I79_015014 (60S ribosomal protein L32), Cricetulus griseus

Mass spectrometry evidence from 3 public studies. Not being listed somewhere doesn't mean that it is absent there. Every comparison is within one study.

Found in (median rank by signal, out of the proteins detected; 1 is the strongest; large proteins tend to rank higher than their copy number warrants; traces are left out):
CHO-K1GS cells: rank 2300 of 4700 (1 study)
CHO-K1 cells: rank 2400 of 5000 (2 studies, 2000 to 2800)

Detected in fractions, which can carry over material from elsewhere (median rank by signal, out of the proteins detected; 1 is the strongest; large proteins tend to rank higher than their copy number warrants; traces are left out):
CHO cells, subcellular fractions pooled: rank 280 of 4600 (1 study)